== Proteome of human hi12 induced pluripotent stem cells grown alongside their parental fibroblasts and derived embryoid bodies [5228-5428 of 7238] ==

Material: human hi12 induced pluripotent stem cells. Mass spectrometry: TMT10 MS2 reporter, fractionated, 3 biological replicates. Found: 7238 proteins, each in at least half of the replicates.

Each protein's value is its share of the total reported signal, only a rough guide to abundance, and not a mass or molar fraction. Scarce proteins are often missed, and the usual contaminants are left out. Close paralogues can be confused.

Cytoplasmic FMR1-interacting protein 2 (CYFIP2): 28 ppm; Killer cell lectin-like receptor subfamily G member 2 (KLRG2): 28 ppm; Thioredoxin domain-containing protein 9 (TXNDC9): 28 ppm; E3 ubiquitin-protein ligase UBR3 (UBR3): 28 ppm; Ectopic P granules protein 5 homolog (EPG5): 28 ppm; TNF receptor-associated factor 6 (TRAF6): 28 ppm; Regulator of telomere elongation helicase 1 (RTEL1): 28 ppm; NADP-dependent malic enzyme, mitochondrial (ME3): 28 ppm; Kinetochore-associated protein NSL1 homolog (NSL1): 28 ppm; UPF0711 protein C18orf21 (C18orf21): 28 ppm; Neurofilament light polypeptide (NEFL): 28 ppm; Protein zer-1 homolog (ZER1): 28 ppm; Optic atrophy 3 protein (OPA3): 28 ppm.
Centrosomal protein of 170 kDa protein B (CEP170B): 28 ppm; Protein FAM193B (FAM193B): 28 ppm; Polypeptide N-acetylgalactosaminyltransferase 12 (GALNT12): 28 ppm; Rhomboid domain-containing protein 2 (RHBDD2): 28 ppm; NAD-dependent protein deacylase sirtuin-6 (SIRT6): 27 ppm; Selenoprotein K (SELENOK): 27 ppm; Oxaloacetate tautomerase FAHD2A, mitochondrial (FAHD2A/FAHD2B): 27 ppm; Thiosulfate sulfurtransferase/rhodanese-like domain-containing protein 2 (TSTD2): 27 ppm; INO80 complex subunit E (INO80E): 27 ppm; cAMP-regulated phosphoprotein 19 (ARPP19): 27 ppm; Man(5)GlcNAc(2)-PP-dolichol translocation protein RFT1 (RFT1): 27 ppm; Metal transporter CNNM3 (CNNM3): 27 ppm; Centrosomal protein of 78 kDa (CEP78): 27 ppm.
Akirin-1 (AKIRIN1/AKIRIN2): 27 ppm; Low-density lipoprotein receptor-related protein 4 (LRP4): 27 ppm; Kalirin (KALRN): 27 ppm; Tyrosine-protein kinase transmembrane receptor ROR2 (ROR2): 27 ppm; Intercellular adhesion molecule 5 (ICAM5): 27 ppm; DnaJ homolog subfamily C member 5 (DNAJC5): 27 ppm; Mitogen-activated protein kinase 12 (MAPK12): 27 ppm; Nuclear protein AMMECR1 (AMMECR1): 27 ppm; Methylated-DNA--protein-cysteine methyltransferase (MGMT): 27 ppm; Endonuclease III-like protein 1 (NTHL1): 27 ppm; ELMO domain-containing protein 2 (ELMOD2): 27 ppm; NLR family member X1 (NLRX1): 27 ppm; Protein unc-119 homolog A (UNC119): 27 ppm.
Diphosphoinositol polyphosphate phosphohydrolase 1 (NUDT3): 27 ppm; Prolyl 3-hydroxylase 2 (P3H2): 27 ppm; Catechol O-methyltransferase domain-containing protein 1 (COMTD1): 27 ppm; Solute carrier family 12 member 9 (SLC12A9): 27 ppm; Vesicle-associated membrane protein 5 (VAMP5): 27 ppm; Vacuolar fusion protein MON1 homolog B (MON1B): 27 ppm; E3 ubiquitin-protein ligase SH3RF1 (SH3RF1): 27 ppm; Thymosin beta-15B (TMSB15B/TMSB15A): 27 ppm; Metaxin-3 (MTX3): 27 ppm; Histone-lysine N-methyltransferase SETMAR (SETMAR): 27 ppm; Pre-mRNA-splicing factor 18 (PRPF18): 27 ppm; F-BAR and double SH3 domains protein 1 (FCHSD1): 27 ppm; Conserved oligomeric Golgi complex subunit 2 (COG2): 27 ppm.
E3 ubiquitin-protein ligase TRIM36 (TRIM36): 27 ppm; Cell division control protein 6 homolog (CDC6): 27 ppm; Cell adhesion molecule 4 (CADM4): 27 ppm; Phosphatidylinositol 3-kinase regulatory subunit alpha (PIK3R1): 27 ppm; GRB2-associated-binding protein 2 (GAB2): 27 ppm; Lysine-specific demethylase 5A (KDM5A): 27 ppm; Protocadherin Fat 4 (FAT4): 27 ppm; Transmembrane protein 245 (TMEM245): 27 ppm; GTPase KRas (KRAS): 27 ppm; Golgi-resident adenosine 3',5'-bisphosphate 3'-phosphatase (BPNT2): 27 ppm; Protein HEG homolog 1 (HEG1): 27 ppm; Centrosomal protein of 44 kDa (CEP44): 27 ppm; Phospholipid phosphatase 3 (PLPP3): 27 ppm.
NADH dehydrogenase [ubiquinone] iron-sulfur protein 5 (NDUFS5): 27 ppm; Protocadherin gamma-B6 (PCDHGB6/PCDHGB7): 27 ppm; Protein KTI12 homolog (KTI12): 27 ppm; Tumor necrosis factor receptor superfamily member 5 (CD40): 27 ppm; Tyrosyl-DNA phosphodiesterase 2 (TDP2): 27 ppm; Frizzled-1 (FZD1): 27 ppm; Peroxisomal 2,4-dienoyl-CoA reductase [(3E)-enoyl-CoA-producing] (DECR2): 26 ppm; Cyclin-Y-like protein 1 (CCNYL1): 26 ppm; UAP56-interacting factor (FYTTD1): 26 ppm; Gasdermin-E (GSDME): 26 ppm; F-box only protein 21 (FBXO21): 26 ppm; Mitogen-activated protein kinase kinase kinase kinase 3 (MAP4K3): 26 ppm; Discoidin, CUB and LCCL domain-containing protein 2 (DCBLD2): 26 ppm.
Protein sel-1 homolog 1 (SEL1L): 26 ppm; CUE domain-containing protein 2 (CUEDC2): 26 ppm; Ubiquitin-conjugating enzyme E2 D3 (UBE2D3): 26 ppm; FGFR1 oncogene partner 2 (FGFR1OP2): 26 ppm; COMM domain-containing protein 5 (COMMD5): 26 ppm; Zinc finger protein 260 (ZNF260): 26 ppm; Zinc finger FYVE domain-containing protein 21 (ZFYVE21): 26 ppm; Erythroid differentiation-related factor 1 (EDRF1): 26 ppm; Calcium/calmodulin-dependent protein kinase kinase 1 (CAMKK1): 26 ppm; Transcription factor IIIB 90 kDa subunit (BRF1): 26 ppm; HLA class I histocompatibility antigen, alpha chain E (HLA-E): 26 ppm; Actin-related protein 8 (ACTR8): 26 ppm; Collagen alpha-1(XXVI) chain (COL26A1): 26 ppm.
Reticulon-1 (RTN1): 26 ppm; Seizure 6-like protein 2 (SEZ6L2): 26 ppm; Arylsulfatase B (ARSB): 26 ppm; Tripartite motif-containing protein 5 (TRIM5): 26 ppm; Geranylgeranyl transferase type-2 subunit beta (RABGGTB): 26 ppm; N-acetylglucosamine-1-phosphotransferase subunits alpha/beta (GNPTAB): 26 ppm; Vacuolar protein sorting-associated protein 72 homolog (VPS72): 26 ppm; Ras-related protein Rab-7L1 (RAB29): 26 ppm; Transcription initiation factor IIA subunit 1 (GTF2A1): 26 ppm; Transcription initiation factor TFIID subunit 5 (TAF5): 26 ppm; SPARC-related modular calcium-binding protein 1 (SMOC1): 26 ppm; Centromere protein U (CENPU): 26 ppm; Ubiquitin carboxyl-terminal hydrolase BAP1 (BAP1): 26 ppm.
Dehydrogenase/reductase SDR family member 7B (DHRS7B): 26 ppm; Prenylated Rab acceptor protein 1 (RABAC1): 26 ppm; Vesicle-associated membrane protein 7 (VAMP7): 26 ppm; Maestro heat-like repeat-containing protein family member 1 (MROH1): 26 ppm; Paired mesoderm homeobox protein 1 (PRRX1): 26 ppm; Glucoside xylosyltransferase 1 (GXYLT1): 26 ppm; Disks large homolog 3 (DLG3): 26 ppm; Molybdopterin synthase catalytic subunit (MOCS2): 26 ppm; Guanylate kinase (GUK1): 26 ppm; Beclin 1-associated autophagy-related key regulator (ATG14): 26 ppm; Pleiotrophin (PTN): 26 ppm; Protein phosphatase Slingshot homolog 3 (SSH3): 26 ppm; U8 snoRNA-decapping enzyme (NUDT16): 26 ppm.
Synaptopodin-2 (SYNPO2): 26 ppm; 12S rRNA N(4)-cytidine methyltransferase METTL15 (METTL15): 26 ppm; Solute carrier family 12 member 7 (SLC12A7): 26 ppm; Dermatan-sulfate epimerase (DSE): 26 ppm; Abscission/NoCut checkpoint regulator (ZFYVE19): 26 ppm; Inactive hydroxysteroid dehydrogenase-like protein 1 (HSDL1): 26 ppm; Neuronal migration protein doublecortin (DCX): 26 ppm; Zinc finger and BTB domain-containing protein 2 (ZBTB2): 26 ppm; Calcium load-activated calcium channel (TMCO1): 26 ppm; Nucleolar protein 4-like (NOL4L/NOL4): 25 ppm; Olfactomedin-like protein 3 (OLFML3): 25 ppm; Histone deacetylase 4 (HDAC4): 25 ppm; Catenin alpha-2 (CTNNA2): 25 ppm.
Chronophin (PDXP): 25 ppm; Ubiquitin-like protein 4A (UBL4A): 25 ppm; Ataxin-3 (ATXN3): 25 ppm; Mediator of RNA polymerase II transcription subunit 25 (MED25): 25 ppm; Dehydrodolichyl diphosphate synthase complex subunit DHDDS (DHDDS): 25 ppm; Kinesin-like protein KIF16B (KIF16B): 25 ppm; Transmembrane protein 33 (TMEM33): 25 ppm; Sodium channel and clathrin linker 1 (SCLT1): 25 ppm; Syntaxin-3 (STX3): 25 ppm; Sarcosine dehydrogenase, mitochondrial (SARDH): 25 ppm; Dickkopf-related protein 1 (DKK1): 25 ppm; Ras-related protein Rab-33B (RAB33B): 25 ppm; Deoxyribonuclease TATDN3 (TATDN3): 25 ppm.
Pre-rRNA-processing protein TSR2 homolog (TSR2): 25 ppm; Transcriptional regulator Kaiso (ZBTB33): 25 ppm; Galactosylgalactosylxylosylprotein 3-beta-glucuronosyltransferase 3 (B3GAT3): 25 ppm; Aprataxin (APTX): 25 ppm; UPF0461 protein C5orf24 (C5orf24): 25 ppm; WASH complex subunit 3 (WASHC3): 25 ppm; Cytochrome c oxidase subunit 7A2, mitochondrial (COX7A2): 25 ppm; Protein arginine N-methyltransferase 7 (PRMT7): 25 ppm; Caspase recruitment domain-containing protein 11 (CARD11): 25 ppm; Cytohesin-2 (CYTH2): 25 ppm; Lysosomal acid phosphatase (ACP2): 25 ppm; Growth factor receptor-bound protein 7 (GRB7): 25 ppm; Tubulin alpha-1C chain (TUBA1C): 25 ppm.
NEDD4-like E3 ubiquitin-protein ligase WWP2 (WWP2): 25 ppm; Coiled-coil domain-containing protein 85B (CCDC85B): 25 ppm; Immunoglobulin superfamily member 1 (IGSF1): 25 ppm; Ubinuclein-1 (UBN1): 25 ppm; Fanconi anemia group A protein (FANCA): 25 ppm; Alpha-mannosidase 2C1 (MAN2C1): 25 ppm; Nectin-3 (NECTIN3): 25 ppm; SWI/SNF-related matrix-associated actin-dependent regulator of chromatin subfamily E member 1-related (HMG20B): 25 ppm; Non-structural maintenance of chromosomes element 1 homolog (NSMCE1): 25 ppm; Nuclear receptor subfamily 6 group A member 1 (NR6A1): 25 ppm; Protein MCM10 homolog (MCM10): 25 ppm; Serine/threonine-protein kinase D1 (PRKD1): 25 ppm; Guided entry of tail-anchored proteins factor CAMLG (CAMLG): 25 ppm.
Protein archease (ZBTB8OS): 25 ppm; Uncharacterized protein C19orf47 (C19orf47): 25 ppm; ADP-ribosylation factor-like protein 6-interacting protein 6 (ARL6IP6): 25 ppm; Zinc finger and BTB domain-containing protein 9 (ZBTB9): 25 ppm; Cyclin-dependent kinase 5 (CDK5): 25 ppm; Cellular tumor antigen p53 (TP53): 25 ppm; Protein CBFA2T1 (RUNX1T1/CBFA2T3): 25 ppm; Low density lipoprotein receptor adapter protein 1 (LDLRAP1): 25 ppm; Differentially expressed in FDCP 6 homolog (DEF6): 25 ppm; Biorientation of chromosomes in cell division protein 1 (BOD1): 25 ppm; GATOR2 complex protein WDR24 (WDR24): 25 ppm; Transmembrane emp24 domain-containing protein 1 (TMED1): 25 ppm; V-type proton ATPase 16 kDa proteolipid subunit c (ATP6V0C): 25 ppm.
tRNA-splicing endonuclease subunit Sen2 (TSEN2): 25 ppm; Iron-sulfur cluster assembly 1 homolog, mitochondrial (ISCA1): 25 ppm; Transcription factor SOX-4 (SOX4): 25 ppm; RNA-binding protein 42 (RBM42): 25 ppm; WD repeat-containing protein 91 (WDR91): 25 ppm; Proteasome inhibitor PI31 subunit (PSMF1): 25 ppm; G-protein-signaling modulator 1 (GPSM1): 25 ppm; Protein jagged-1 (JAG1): 25 ppm; 1-phosphatidylinositol 4,5-bisphosphate phosphodiesterase eta-1 (PLCH1): 25 ppm; Syndetin (VPS50): 24 ppm; Caspase activity and apoptosis inhibitor 1 (CAAP1): 24 ppm; Nuclear nucleic acid-binding protein C1D (C1D): 24 ppm; Histone RNA hairpin-binding protein (SLBP): 24 ppm.
Rapamycin-insensitive companion of mTOR (RICTOR): 24 ppm; RNA/RNP complex-1-interacting phosphatase (DUSP11): 24 ppm; Mannose-6-phosphate isomerase (MPI): 24 ppm; ATP-binding cassette sub-family C member 4 (ABCC4): 24 ppm; N-acetylgalactosamine kinase (GALK2): 24 ppm; Signal peptide peptidase-like 2A (SPPL2A): 24 ppm.